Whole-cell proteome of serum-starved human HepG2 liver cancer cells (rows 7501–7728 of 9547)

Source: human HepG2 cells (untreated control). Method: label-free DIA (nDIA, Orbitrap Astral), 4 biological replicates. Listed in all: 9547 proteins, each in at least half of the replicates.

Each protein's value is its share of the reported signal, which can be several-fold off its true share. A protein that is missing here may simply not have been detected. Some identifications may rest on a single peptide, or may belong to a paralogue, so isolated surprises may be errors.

PIP5K1C – Phosphatidylinositol 4-phosphate 5-kinase type-1 gamma [O60331] [4.9 ppm]
IQCB1 – IQ calmodulin-binding motif-containing protein 1 [Q15051] [4.8 ppm]
CCDC69 – Coiled-coil domain-containing protein 69 [A6NI79] [4.8 ppm]
SERAC1 – Protein SERAC1 [Q96JX3] [4.8 ppm]
SAP30L – Histone deacetylase complex subunit SAP30L [Q9HAJ7] [4.8 ppm]
CADM4 – Cell adhesion molecule 4 [Q8NFZ8] [4.8 ppm]
SLC26A11 – Sodium-independent sulfate anion transporter [Q86WA9] [4.8 ppm]
MFSD3 – Major facilitator superfamily domain-containing protein 3 [Q96ES6] [4.8 ppm]
KLF16 – Krueppel-like factor 16 [Q9BXK1] [4.8 ppm]
TTC14 – Tetratricopeptide repeat protein 14 [Q96N46] [4.8 ppm]
AMN – Protein amnionless [Q9BXJ7] [4.8 ppm]
FZD1 – Frizzled-1 [Q9UP38] [4.8 ppm]
PLEKHB1 – Pleckstrin homology domain-containing family B member 1 [Q9UF11] [4.8 ppm]
TMEM243 – Transmembrane protein 243 [Q9BU79] [4.8 ppm]
GRK3 – G protein-coupled receptor kinase 3 [P35626] [4.8 ppm]
MYH1 – Myosin-1 [P12882] [4.8 ppm]
C9orf72 – Guanine nucleotide exchange factor C9orf72 [Q96LT7] [4.8 ppm]
CHFR – E3 ubiquitin-protein ligase CHFR [Q96EP1] [4.8 ppm]
STXBP5L – Syntaxin-binding protein 5-like [Q9Y2K9] [4.8 ppm, found in 3 of 4]
BACH1 – Transcription regulator protein BACH1 [O14867] [4.8 ppm]
LMBRD1 – Lysosomal cobalamin transport escort protein LMBD1 [Q9NUN5] [4.8 ppm]
ZNF580 – Zinc finger protein 580 [Q9UK33] [4.8 ppm]
DROSHA – Ribonuclease 3 [Q9NRR4] [4.8 ppm]
IL1R1 – Interleukin-1 receptor type 1 [P14778] [4.8 ppm]
MASTL – Serine/threonine-protein kinase greatwall [Q96GX5] [4.8 ppm]
FKTN – Ribitol-5-phosphate transferase FKTN [O75072] [4.8 ppm]
BCL7A – B-cell CLL/lymphoma 7 protein family member A [Q4VC05] [4.8 ppm]
BCL2L12 – Bcl-2-like protein 12 [Q9HB09] [4.8 ppm]
RHBDD1 – Rhomboid-related protein 4 [Q8TEB9] [4.8 ppm]
DUSP22 – Dual specificity protein phosphatase 22 [Q9NRW4] [4.8 ppm]
CYTH3 – Cytohesin-3 [O43739] [4.8 ppm]
NDEL1 – Nuclear distribution protein nudE-like 1 [Q9GZM8] [4.8 ppm]
BAHCC1 – BAH and coiled-coil domain-containing protein 1 [Q9P281] [4.8 ppm, found in 3 of 4]
MKNK1 – MAP kinase-interacting serine/threonine-protein kinase 1 [Q9BUB5] [4.8 ppm]
CDC25C – M-phase inducer phosphatase 3 [P30307] [4.8 ppm]
SLC27A3 – Long-chain fatty acid transport protein 3 [Q5K4L6] [4.8 ppm]
RGL2 – Ral guanine nucleotide dissociation stimulator-like 2 [O15211] [4.8 ppm]
IRF9 – Interferon regulatory factor 9 [Q00978] [4.8 ppm]
B3GALNT2 – UDP-GalNAc:beta-1,3-N-acetylgalactosaminyltransferase 2 [Q8NCR0] [4.8 ppm]
CDH16 – Cadherin-16 [O75309] [4.8 ppm]
CCDC28A – Coiled-coil domain-containing protein 28A [Q8IWP9] [4.8 ppm]
CMTM8 – CKLF-like MARVEL transmembrane domain-containing protein 8 [Q8IZV2] [4.8 ppm]
HID1 – Protein HID1 [Q8IV36] [4.8 ppm]
CLN8 – Protein CLN8 [Q9UBY8] [4.8 ppm]
ZWINT – Outer kinetochore KNL1 complex subunit ZWINT [O95229] [4.8 ppm]
TMEM161B – Transmembrane protein 161B [Q8NDZ6] [4.8 ppm]
ZBTB7A – Zinc finger and BTB domain-containing protein 7A [O95365] [4.8 ppm]
DENND6A – Protein DENND6A [Q8IWF6] [4.8 ppm]
TOPBP1 – DNA topoisomerase 2-binding protein 1 [Q92547] [4.7 ppm]
RNF170 – E3 ubiquitin-protein ligase RNF170 [Q96K19] [4.7 ppm]
CX3CL1 – Fractalkine [P78423] [4.7 ppm]
CHST10 – Carbohydrate sulfotransferase 10 [O43529] [4.7 ppm]
PRELID1 – PRELI domain-containing protein 1, mitochondrial [Q9Y255] [4.7 ppm]
FRY – Protein furry homolog [Q5TBA9] [4.7 ppm]
USP20 – Ubiquitin carboxyl-terminal hydrolase 20 [Q9Y2K6] [4.7 ppm]
USF2 – Upstream stimulatory factor 2 [Q15853] [4.7 ppm]
KANSL2 – KAT8 regulatory NSL complex subunit 2 [Q9H9L4] [4.7 ppm]
FOXRED2 – FAD-dependent oxidoreductase domain-containing protein 2 [Q8IWF2] [4.7 ppm]
BTN3A3 – Butyrophilin subfamily 3 member A3 [O00478] [4.7 ppm]
JADE3 – Protein Jade-3 [Q92613] [4.7 ppm]
IMMP2L – Mitochondrial inner membrane protease subunit 2 [Q96T52] [4.7 ppm]
ATF7 – Cyclic AMP-dependent transcription factor ATF-7 [P17544] [4.7 ppm]
ZNF564 – Zinc finger protein 564 [Q8TBZ8] [4.7 ppm]
XRCC3 – DNA repair protein XRCC3 [O43542] [4.7 ppm]
SHROOM1 – Protein Shroom1 [Q2M3G4] [4.7 ppm]
PYURF – Protein preY, mitochondrial [Q96I23] [4.7 ppm]
ZNF770 – Zinc finger protein 770 [Q6IQ21] [4.7 ppm]
NEIL2 – Endonuclease 8-like 2 [Q969S2] [4.7 ppm]
AIRIM – AFG2-interacting ribosome maturation factor [Q9NX04] [4.7 ppm]
BANP – Protein BANP [Q8N9N5] [4.7 ppm]
OGDHL – 2-oxoglutarate dehydrogenase-like, mitochondrial [Q9ULD0] [4.7 ppm]
ZNF48 – Zinc finger protein 48 [Q96MX3] [4.7 ppm]
DEPDC7 – DEP domain-containing protein 7 [Q96QD5] [4.7 ppm]
KAZN – Kazrin [Q674X7] [4.7 ppm]
SH3TC1 – SH3 domain and tetratricopeptide repeat-containing protein 1 [Q8TE82] [4.7 ppm]
ATP13A3 – Polyamine-transporting ATPase 13A3 [Q9H7F0] [4.7 ppm]
ZNHIT3 – Zinc finger HIT domain-containing protein 3 [Q15649] [4.7 ppm]
ADAT1 – tRNA-specific adenosine deaminase 1 [Q9BUB4] [4.7 ppm]
PCMTD1 – Protein-L-isoaspartate O-methyltransferase domain-containing protein 1 [Q96MG8] [4.7 ppm]
VPS13B – Intermembrane lipid transfer protein VPS13B [Q7Z7G8] [4.7 ppm]
LMTK2 – Serine/threonine-protein kinase LMTK2 [Q8IWU2] [4.6 ppm]
TFPT – TCF3 fusion partner [P0C1Z6] [4.6 ppm]
KDM4A – Lysine-specific demethylase 4A [O75164] [4.6 ppm]
RNF19A – E3 ubiquitin-protein ligase RNF19A [Q9NV58] [4.6 ppm, found in 3 of 4]
MICA – MHC class I polypeptide-related sequence A [Q29983] [4.6 ppm]
MIGA1 – Mitoguardin 1 [Q8NAN2] [4.6 ppm]
SETD6 – N-lysine methyltransferase SETD6 [Q8TBK2] [4.6 ppm]
TRIM13 – E3 ubiquitin-protein ligase TRIM13 [O60858] [4.6 ppm]
JMJD7 – Bifunctional peptidase and (3S)-lysyl hydroxylase JMJD7 [P0C870] [4.6 ppm]
ELL2 – RNA polymerase II elongation factor ELL2 [O00472] [4.6 ppm]
MPV17L2 – Mpv17-like protein 2 [Q567V2] [4.6 ppm]
UQCC4 – Ubiquinol-cytochrome c reductase complex assembly factor 4 [Q4G0I0] [4.6 ppm]
CYP3A7 – Cytochrome P450 3A7 [P24462] [4.6 ppm]
PIGL – N-acetylglucosaminyl-phosphatidylinositol de-N-acetylase [Q9Y2B2] [4.6 ppm]
OXLD1 – Oxidoreductase-like domain-containing protein 1 [Q5BKU9] [4.6 ppm]
CASP1 – Caspase-1 [P29466] [4.6 ppm]
SLC38A7 – Sodium-coupled neutral amino acid transporter 7 [Q9NVC3] [4.6 ppm]
NEK1 – Serine/threonine-protein kinase Nek1 [Q96PY6] [4.6 ppm]
XPR1 – Solute carrier family 53 member 1 [Q9UBH6] [4.6 ppm]
SECISBP2 – Selenocysteine insertion sequence-binding protein 2 [Q96T21] [4.6 ppm]
RBM41 – RNA-binding protein 41 [Q96IZ5] [4.6 ppm]
MAB21L4 – Protein mab-21-like 4 [Q08AI8] [4.6 ppm]
SDSL – Serine dehydratase-like [Q96GA7] [4.6 ppm]
MAPRE3 – Microtubule-associated protein RP/EB family member 3 [Q9UPY8] [4.6 ppm]
L3MBTL4 – Lethal(3)malignant brain tumor-like protein 4 [Q8NA19] [4.6 ppm]
TBC1D31 – TBC1 domain family member 31 [Q96DN5] [4.6 ppm]
ANKIB1 – Ankyrin repeat and IBR domain-containing protein 1 [Q9P2G1] [4.6 ppm]
TRPM4 – Transient receptor potential cation channel subfamily M member 4 [Q8TD43] [4.6 ppm]
MAST4 – Microtubule-associated serine/threonine-protein kinase 4 [O15021] [4.6 ppm]
FGFR3 – Fibroblast growth factor receptor 3 [P22607] [4.6 ppm]
TAF1 – Transcription initiation factor TFIID subunit 1 [P21675] [4.6 ppm]
SRCIN1 – SRC kinase signaling inhibitor 1 [Q9C0H9] [4.6 ppm]
ALMS1 – Centrosome-associated protein ALMS1 [Q8TCU4] [4.6 ppm]
PGAP6 – Post-GPI attachment to proteins factor 6 [Q9HCN3] [4.6 ppm]
SERPING1 – Plasma protease C1 inhibitor [P05155] [4.6 ppm]
UBXN8 – UBX domain-containing protein 8 [O00124] [4.5 ppm]
DOP1A – Protein DOP1A [Q5JWR5] [4.5 ppm]
C1orf115 – Required for drug-induced death protein 1 [Q9H7X2] [4.5 ppm]
PIBF1 – Progesterone-induced-blocking factor 1 [Q8WXW3] [4.5 ppm]
DCAF4 – DDB1- and CUL4-associated factor 4 [Q8WV16] [4.5 ppm]
CAMKMT – Calmodulin-lysine N-methyltransferase [Q7Z624] [4.5 ppm]
CES3 – Carboxylesterase 3 [Q6UWW8] [4.5 ppm]
TRNAU1AP – tRNA selenocysteine 1-associated protein 1 [Q9NX07] [4.5 ppm]
DIPK1A – Divergent protein kinase domain 1A [Q5T7M9] [4.5 ppm]
LZTR1 – Leucine-zipper-like transcriptional regulator 1 [Q8N653] [4.5 ppm]
ANAPC15 – Anaphase-promoting complex subunit 15 [P60006] [4.5 ppm]
RFX3 – Transcription factor RFX3 [P48380] [4.5 ppm]
L3MBTL2 – Lethal(3)malignant brain tumor-like protein 2 [Q969R5] [4.5 ppm]
LYSMD3 – LysM and putative peptidoglycan-binding domain-containing protein 3 [Q7Z3D4] [4.5 ppm]
EML1 – Echinoderm microtubule-associated protein-like 1 [O00423] [4.5 ppm]
AMDHD1 – Probable imidazolonepropionase [Q96NU7] [4.5 ppm]
FRK – Tyrosine-protein kinase FRK [P42685] [4.5 ppm]
MMP24 – Matrix metalloproteinase-24 [Q9Y5R2] [4.5 ppm]
RAB40C – Ras-related protein Rab-40C [Q96S21] [4.5 ppm]
TAPBPL – Tapasin-related protein [Q9BX59] [4.5 ppm]
LIMD2 – LIM domain-containing protein 2 [Q9BT23] [4.5 ppm]
SPPL2B – Signal peptide peptidase-like 2B [Q8TCT7] [4.5 ppm]
LRP4 – Low-density lipoprotein receptor-related protein 4 [O75096] [4.5 ppm]
AADAT – Kynurenine/alpha-aminoadipate aminotransferase, mitochondrial [Q8N5Z0] [4.5 ppm]
LCMT2 – tRNA wybutosine-synthesizing protein 4 [O60294] [4.5 ppm]
ABCD4 – Lysosomal cobalamin transporter ABCD4 [O14678] [4.5 ppm]
SLC26A2 – Sulfate transporter [P50443] [4.5 ppm]
WDR19 – WD repeat-containing protein 19 [Q8NEZ3] [4.5 ppm]
SYDE1 – Rho GTPase-activating protein SYDE1 [Q6ZW31] [4.5 ppm]
ZFY – Zinc finger Y-chromosomal protein [P08048] [4.5 ppm]
HSP90AA4P – Putative heat shock protein HSP 90-alpha A4 [Q58FG1] [4.5 ppm]
SLC7A6OS – Probable RNA polymerase II nuclear localization protein SLC7A6OS [Q96CW6] [4.4 ppm]
MRM2 – rRNA methyltransferase 2, mitochondrial [Q9UI43] [4.4 ppm]
POLR2J – DNA-directed RNA polymerase II subunit RPB11-a [P52435] [4.4 ppm]
TNNI2 – Troponin I, fast skeletal muscle [P48788] [4.4 ppm, found in 3 of 4]
KLHL7 – Kelch-like protein 7 [Q8IXQ5] [4.4 ppm]
TRIM44 – Tripartite motif-containing protein 44 [Q96DX7] [4.4 ppm]
NACC2 – Nucleus accumbens-associated protein 2 [Q96BF6] [4.4 ppm]
NEMP1 – Nuclear envelope integral membrane protein 1 [O14524] [4.4 ppm]
SNX10 – Sorting nexin-10 [Q9Y5X0] [4.4 ppm]
ING3 – Inhibitor of growth protein 3 [Q9NXR8] [4.4 ppm]
AKAP11 – A-kinase anchor protein 11 [Q9UKA4] [4.4 ppm]
ZNF146 – Zinc finger protein OZF [Q15072] [4.4 ppm]
CENPT – Centromere protein T [Q96BT3] [4.4 ppm]
SPON2 – Spondin-2 [Q9BUD6] [4.4 ppm]
TMEM69 – Transmembrane protein 69 [Q5SWH9] [4.4 ppm]
PIGH – Phosphatidylinositol N-acetylglucosaminyltransferase subunit H [Q14442] [4.4 ppm]
FERRY3 – Ferry endosomal RAB5 effector complex subunit 3 [Q9NQ89] [4.4 ppm]
DLG5 – Disks large homolog 5 [Q8TDM6] [4.4 ppm]
CARD9 – Caspase recruitment domain-containing protein 9 [Q9H257] [4.4 ppm]
TLCD3A – TLC domain-containing protein 3A [Q8TBR7] [4.4 ppm]
SNAP47 – Synaptosomal-associated protein 47 [Q5SQN1] [4.4 ppm]
PRDM2 – PR domain zinc finger protein 2 [Q13029] [4.4 ppm]
PIK3C2B – Phosphatidylinositol 4-phosphate 3-kinase C2 domain-containing subunit beta [O00750] [4.4 ppm]
LAPTM4A – Lysosomal-associated transmembrane protein 4A [Q15012] [4.4 ppm]
UNC13A – Protein unc-13 homolog A [Q9UPW8] [4.4 ppm]
MAGI3 – Membrane-associated guanylate kinase, WW and PDZ domain-containing protein 3 [Q5TCQ9] [4.4 ppm]
TVP23C – Golgi apparatus membrane protein TVP23 homolog C [Q96ET8] [4.4 ppm]
SGMS1 – Phosphatidylcholine:ceramide cholinephosphotransferase 1 [Q86VZ5] [4.4 ppm]
C2CD2 – C2 domain-containing protein 2 [Q9Y426] [4.4 ppm]
RBM24 – RNA-binding protein 24 [Q9BX46] [4.4 ppm]
POLH – DNA polymerase eta [Q9Y253] [4.4 ppm]
SP2 – Transcription factor Sp2 [Q02086] [4.4 ppm]
FBXO9 – F-box only protein 9 [Q9UK97] [4.4 ppm]
FBXO33 – F-box only protein 33 [Q7Z6M2] [4.4 ppm]
TTC12 – Tetratricopeptide repeat protein 12 [Q9H892] [4.4 ppm]
SLC2A4 – Solute carrier family 2, facilitated glucose transporter member 4 [P14672] [4.3 ppm]
HOMEZ – Homeobox and leucine zipper protein Homez [Q8IX15] [4.3 ppm]
SPATA33 – Spermatogenesis-associated protein 33 [Q96N06] [4.3 ppm]
ANG – Angiogenin [P03950] [4.3 ppm]
SMIM10L1 – Small integral membrane protein 10-like protein 1 [P0DMW3] [4.3 ppm]
SLCO4C1 – Solute carrier organic anion transporter family member 4C1 [Q6ZQN7] [4.3 ppm]
PSD3 – PH and SEC7 domain-containing protein 3 [Q9NYI0] [4.3 ppm]
PPP1R35 – Protein phosphatase 1 regulatory subunit 35 [Q8TAP8] [4.3 ppm]
ERICH1 – Glutamate-rich protein 1 [Q86X53] [4.3 ppm]
POMT1 – Protein O-mannosyl-transferase 1 [Q9Y6A1] [4.3 ppm]
TM7SF3 – Transmembrane 7 superfamily member 3 [Q9NS93] [4.3 ppm]
USP41 – Putative ubiquitin carboxyl-terminal hydrolase 41 [Q3LFD5] [4.3 ppm]
ZSCAN25 – Zinc finger and SCAN domain-containing protein 25 [Q6NSZ9] [4.3 ppm]
GALNT10 – Polypeptide N-acetylgalactosaminyltransferase 10 [Q86SR1] [4.3 ppm]
SLC4A8 – Electroneutral sodium bicarbonate exchanger 1 [Q2Y0W8] [4.3 ppm]
GTF3A – Transcription factor IIIA [Q92664] [4.3 ppm]
PHF20 – PHD finger protein 20 [Q9BVI0] [4.3 ppm]
DLX1 – Homeobox protein DLX-1 [P56177] [4.3 ppm]
TNFRSF10D – Tumor necrosis factor receptor superfamily member 10D [Q9UBN6] [4.3 ppm]
TRIM22 – E3 ubiquitin-protein ligase TRIM22 [Q8IYM9] [4.3 ppm]
DEDD – Death effector domain-containing protein [O75618] [4.3 ppm, found in 3 of 4]
PLXNB3 – Plexin-B3 [Q9ULL4] [4.3 ppm]
ABHD15 – Protein ABHD15 [Q6UXT9] [4.3 ppm]
HAPSTR1 – HUWE1-associated protein modifying stress responses 1 [Q14CZ0] [4.3 ppm]
GANC – Neutral alpha-glucosidase C [Q8TET4] [4.3 ppm]
LIAS – Lipoyl synthase, mitochondrial [O43766] [4.3 ppm]
UBE2J2 – Ubiquitin-conjugating enzyme E2 J2 [Q8N2K1] [4.3 ppm]
PATJ – InaD-like protein [Q8NI35] [4.3 ppm]
SINHCAF – SIN3-HDAC complex-associated factor [Q9NP50] [4.3 ppm]
CYP2S1 – Cytochrome P450 2S1 [Q96SQ9] [4.3 ppm]
FBXO42 – F-box only protein 42 [Q6P3S6] [4.3 ppm]
TCF7L2 – Transcription factor 7-like 2 [Q9NQB0] [4.3 ppm]
TPRN – Taperin [Q4KMQ1] [4.3 ppm]
NKAPD1 – Uncharacterized protein NKAPD1 [Q6ZUT1] [4.3 ppm]
UPRT – Uracil phosphoribosyltransferase homolog [Q96BW1] [4.3 ppm]
L3MBTL3 – Lethal(3)malignant brain tumor-like protein 3 [Q96JM7] [4.3 ppm]
FLCN – Folliculin [Q8NFG4] [4.3 ppm]
RNF26 – E3 ubiquitin-protein ligase RNF26 [Q9BY78] [4.3 ppm]
FAM133A – Protein FAM133A [Q8N9E0] [4.3 ppm]
KDM5B – Lysine-specific demethylase 5B [Q9UGL1] [4.3 ppm]
N4BP2 – NEDD4-binding protein 2 [Q86UW6] [4.3 ppm]
ZNF747 – Zinc finger protein 747 [Q9BV97] [4.3 ppm]
TIMP2 – Metalloproteinase inhibitor 2 [P16035] [4.3 ppm]
NEU3 – Sialidase-3 [Q9UQ49] [4.3 ppm]
NTAQ1 – Protein N-terminal glutamine amidohydrolase [Q96HA8] [4.3 ppm]
TFEB – Transcription factor EB [P19484] [4.3 ppm]
PSEN2 – Presenilin-2 [P49810] [4.3 ppm]